== Ccdc88c Protein Daple, Mus musculus [Q6VGS5] ==

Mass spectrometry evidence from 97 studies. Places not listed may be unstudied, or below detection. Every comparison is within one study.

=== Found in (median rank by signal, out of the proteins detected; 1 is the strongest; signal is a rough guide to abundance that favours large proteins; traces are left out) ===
cortical GFP-negative cells: rank 460 of 3900 (2 studies, 170 to 740)
J774A.1 cells (Mus musculus with Mycobacterium smegmatis): rank 210 of 430 (1 study)
small intestine: rank 920 of 6900 (1 study)
J774A.1 cells: rank 260 of 430 (1 study)
mini-oocytes: rank 1300 of 6000 (1 study)
epididymal white adipose tissue: rank 1500 of 5300 (2 studies, 220 to 2800)
tendon: rank 1100 of 2300 (1 study)
colon epithelial cells: rank 2100 of 7300 (2 studies, 1400 to 2800)
spermatogonia: rank 2300 of 7300 (1 study)
skeletal muscle: rank 1900 of 4600 (3 studies, 1300 to 4000)
naive CD4+ T cells: rank 1800 of 4200 (2 studies, 1300 to 2400)
embryo head: rank 2400 of 7400 (1 study)
B cells: rank 2400 of 6800 (2 studies, 1400 to 3400)
activated CD4+ T cells: rank 2000 of 4600 (2 studies, 1800 to 2200)
T cells: rank 2300 of 6100 (1 study)
heart left ventricle: rank 1600 of 2900 (1 study)
lung adenocarcinoma cells: rank 2300 of 5500 (1 study)
round spermatids: rank 2700 of 7000 (1 study)
cortical neurons (Mus musculus with West Nile virus): rank 2300 of 4800 (1 study)
heart: rank 2400 of 5100 (4 studies, 2200 to 2900)
intestinal crypts: rank 2100 of 4100 (1 study)
Th2 cells: rank 2900 of 7200 (1 study)
bone marrow inflammatory monocytes: rank 2800 of 6700 (1 study)
full-grown oocytes: rank 2400 of 4200 (1 study)
blood progenitor cells: rank 3400 of 8300 (1 study)
cortical neurons: rank 3000 of 6700 (2 studies, 2100 to 4000)
colon epithelium (Mus musculus with Citrobacter rodentium): rank 3000 of 6300 (1 study)
spermatocytes: rank 3300 of 7000 (1 study)
bone marrow neutrophils: rank 2600 of 4200 (1 study)
CD8+ T cells: rank 3600 of 7100 (5 studies, 2700 to 5000)
CD4+ T cells: rank 3600 of 7100 (2 studies, 3300 to 3900)
spleen: rank 3700 of 7600 (2 studies, 2500 to 4900)
lymph node T cells: rank 3700 of 7000 (1 study)
naive CD8+ T cells: rank 3100 of 4700 (2 studies, 2800 to 3400)
activated B cells: rank 4000 of 7800 (2 studies, 3700 to 4200)
embryonic stem cells: rank 3600 of 6100 (11 studies, middle half 3300 to 4000)
bEnd.3 cells: rank 3400 of 5600 (1 study)
striatum: rank 4200 of 8300 (2 studies, 3200 to 5300)
natural killer cells: rank 3200 of 4600 (1 study)
peritoneal exudate cells: rank 3300 of 4700 (1 study)
pancreatic cancer organoids: rank 3500 of 5100 (1 study)
blood myeloid cells: rank 3800 of 6000 (1 study)
cytotoxic T cells: rank 4000 of 6300 (2 studies, 3900 to 4100)
pancreatic epithelial cells: rank 3700 of 5400 (1 study)
thymus: rank 4600 of 8000 (1 study)
diaphragm: rank 4100 of 6100 (1 study)
IMG microglial cells: rank 4800 of 8300 (1 study)
Th17 cells: rank 4100 of 6000 (1 study)
pluripotent stem cells: rank 4400 of 7000 (1 study)
posterior presomitic mesoderm: rank 4600 of 7400 (1 study)
primary neurons: rank 5200 of 9200 (1 study)
anterior presomitic mesoderm: rank 4700 of 7500 (1 study)
liver: rank 5800 of 11000 (1 study)
colon: rank 5000 of 7500 (3 studies, 1300 to 5600)
somites: rank 5100 of 7500 (1 study)
cerebral cortex: rank 5500 of 8600 (1 study)
kidney: rank 6200 of 11000 (1 study)
hippocampal neurons: rank 5500 of 8000 (1 study)
brain: rank 6000 of 9400 (3 studies, 5800 to 6200)

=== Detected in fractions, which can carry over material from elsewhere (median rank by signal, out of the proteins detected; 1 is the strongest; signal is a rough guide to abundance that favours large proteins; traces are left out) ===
prefrontal cortex, synaptic membranes: rank 900 of 3100 (1 study)
bone marrow, cytoplasm: rank 2000 of 7300 (1 study)

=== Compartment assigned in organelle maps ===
actin-binding proteins: cortical neurons

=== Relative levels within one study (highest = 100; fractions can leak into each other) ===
fractions of neural stem cells: nucleus 100, whole 52, cytosol 37

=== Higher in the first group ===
mouse oocytes and preimplantation embryos; 8-cell embryo vs 4-cell embryo: quantified only in 8-cell (n=3)
splenic CD23+ B cells from mice, purified and stimulated in vitro; TLR9 ligand added vs none, in wild-type B cells stimulated with anti-IgM and anti-CD40: 1.3-fold (n=4)
splenic CD23+ B cells from mice, purified and stimulated in vitro; TLR9 ligand added vs none, in Rock1 knockout B cells stimulated with anti-IgM and anti-CD40: 1.5-fold (n=4)
decellularized extracellular matrix of colon from mice; DSS colitis day 80 vs healthy: 3.7-fold (n=5)
mini-gut organoids grown from mouse Lgr5+ intestinal stem cells in Matrigel; differentiated enterocyte-like state (Wnt inhibition with IWP-2) vs crypt-like state (Wnt stimulation with CHIR99021): 1.6-fold (n=3)
mini-gut organoids grown in Matrigel from mouse Lgr5+ intestinal stem cells; differentiated (Wnt inhibition, IWP-2) vs crypt-like (Wnt stimulation, CHIR99021): 1.6-fold (n=3)
Lin-negative leukemia stem cells sorted from spleens of leukemic mice; Slc6a6 (TauT) knockout vs wild type: 1.6-fold (n=5)
oocyte-like cells (mini-oocytes) induced in culture from mouse embryonic stem cells vs fully grown oocytes collected from ovaries of mice; 4F mini-oocytes (day 21) vs in vivo fully grown oocytes: 4.3-fold (n=3)
oocyte-like cells (mini-oocytes) induced in culture from mouse embryonic stem cells vs fully grown oocytes collected from ovaries of mice; 8F mini-oocytes (day 21) vs in vivo fully grown oocytes: 2.6-fold (n=3)
oocytes isolated from mouse ovaries; postnatal day 5 vs day 2: 1.9-fold (n=6)

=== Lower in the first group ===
B cells purified from lymph nodes of adult C57BL/6 mice; anti-IgM (40 h) vs naive: 2.1-fold (n=3)
B cells purified from lymph nodes of adult C57BL/6 mice; anti-IgM + anti-CD40 (40 h) vs naive: 2.3-fold (n=3)
B cells purified from lymph nodes of adult C57BL/6 mice; anti-IgM + anti-CD40 + IL-4 (40 h) vs naive: 2.4-fold (n=3)
B cells purified from lymph nodes of adult C57BL/6 mice; anti-IgM + IL-4 (40 h) vs naive: 2-fold (n=3)
membrane fraction of bone marrow cells from INR leukemic mice cultured ex vivo; methyl beta-cyclodextrin (6 h) vs vehicle: 1.6-fold (n=3)
membrane fraction of bone marrow cells from INR leukemic mice co-cultured with bone marrow endothelial cells; Compound 27 Elovl1 inhibitor (7 days) vs vehicle: 2.9-fold (n=3)
EpCAM+ colonic epithelial cells sorted from distal colon of C57BL/6 mice; C. rodentium-attached vs non-attached cells, wild-type infection at 6 dpi: 1.4-fold (n=3)
mouse embryonic fibroblasts and early iPSC colonies during reprogramming with Yamanaka factors; CYLD-deficient vs wild-type, day 3 of reprogramming: 1.7-fold (n=3)
mouse embryonic fibroblasts and early iPSC colonies during reprogramming with Yamanaka factors; CYLD-deficient vs wild-type, day 4 of reprogramming: 2.1-fold (n=3)
mouse embryonic fibroblasts and early iPSC colonies during reprogramming with Yamanaka factors; day 3 vs day 0 of reprogramming, CYLD-deficient: 1.8-fold (n=3)
primary hepatocytes isolated from mouse liver, cultured; Lrrc58 siRNA B vs scramble siRNA: 1.7-fold (n=5)
oocytes isolated from mouse ovaries; postnatal day 10 vs day 5: 1.6-fold (n=6)
oocytes isolated from mouse ovaries; postnatal day 15 vs day 10: 2.8-fold (n=6)
sorted male germ cells from mouse testis; zygotene vs leptotene spermatocytes: 11-fold (n=3)

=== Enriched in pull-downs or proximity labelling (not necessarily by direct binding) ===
anti-mAID pull-downs from nuclear extracts of mouse embryonic stem cells with endogenous BRD2-mAID-V5; BRD2 (anti-mAID) pull-down vs IgG control: quantified only in BRD2 pull-down (n=3)
biotinylated proteins captured from hippocampal CA1 pyramidal neurons of mice; Homer1 intrabody-TurboID vs control TurboID: 7.8-fold (n=4)

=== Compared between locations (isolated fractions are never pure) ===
Mus musculus synaptic membranes; cerebellum vs hippocampus, males: 2-fold lower (n=4)
Mus musculus; GFP-positive interneurons vs GFP-negative cells, both from sham mice: 2.2-fold higher (n=6)
Mus musculus nuclear extract; kidney vs liver, ZT4: 1.9-fold lower (n=3)
mouse neural stem cells; nucleus vs whole cell input: 1.9-fold higher (n=4)
mouse neural stem cells; nucleus vs cytosol: 2.6-fold higher (n=4)

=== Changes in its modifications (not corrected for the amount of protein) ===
S1419 phosphorylation (Q6VGS5): Erk1-knockout, Erk2-null mouse embryonic stem cells expressing analogue-sensitive Erk2 Q103A and inducible cRAF-ErT2; 4OHT induction of cRAF-ErT2 (2 h) vs non-induced, both with DMSO: 1.5-fold higher (n=3)
S1575 phosphorylation (Q6VGS5): mouse embryonic stem cells (E14TG2a) differentiated towards epiblast-like cells; 30 min of epiblast-like cell induction vs untreated: 4-fold lower (n=4)
S1575 phosphorylation (Q6VGS5): mouse embryonic stem cells (E14TG2a) differentiated towards epiblast-like cells; 1 h of epiblast-like cell induction vs untreated: 4.8-fold lower (n=4)
S1575 phosphorylation (Q6VGS5): mouse embryonic stem cells (E14TG2a) differentiated towards epiblast-like cells; 6 h of epiblast-like cell induction vs untreated: 5.3-fold lower (n=4)
S1575 phosphorylation (Q6VGS5): mouse embryonic stem cells (E14TG2a) differentiated towards epiblast-like cells; 24 h of epiblast-like cell induction vs untreated: 4.3-fold lower (n=4)
S1575 phosphorylation (Q6VGS5): mouse embryonic stem cells (E14TG2a) differentiated towards epiblast-like cells; 72 h of epiblast-like cell induction vs untreated: 5.3-fold lower (n=4)
S1856 phosphorylation (Q6VGS5): mouse embryonic stem cells (E14TG2a) differentiated towards epiblast-like cells; 1 h of epiblast-like cell induction vs untreated: 6.3-fold lower (n=4)
S1992 phosphorylation (Q6VGS5): Erk1-knockout, Erk2-null mouse embryonic stem cells expressing analogue-sensitive Erk2 Q103A and inducible cRAF-ErT2; 4OHT induction of cRAF-ErT2 (2 h) vs non-induced, both with DMSO: 1.6-fold higher (n=3)
S1992 phosphorylation (Q6VGS5): Erk1-knockout, Erk2-null mouse embryonic stem cells expressing analogue-sensitive Erk2 Q103A and inducible cRAF-ErT2; 1-NM-PP1 vs DMSO pretreatment, both with 4OHT induction: 1.3-fold lower (n=3)
S227 phosphorylation (Q6VGS5): mouse Ba/F3 pro-B cells expressing JAK2; JAK2 V617F vs wild-type JAK2, both untreated: 2.1-fold higher (n=4)
S227 phosphorylation (Q6VGS5): mouse Ba/F3 cells expressing FLT3-ITD with the insertion in the juxtamembrane domain; quizartinib (24 h) vs untreated: 2-fold lower (n=4)
S227 phosphorylation (Q6VGS5): mouse embryonic stem cells (E14TG2a) differentiated towards epiblast-like cells; 72 h of epiblast-like cell induction vs untreated: 1.7-fold higher (n=4)
Y1553 phosphotyrosine (Q6VGS5): mouse NMuMG mammary epithelial cells stably expressing the indicated construct; Fgfr2 lacking exon 18 vs full-length Fgfr2: 4.9-fold higher (n=3)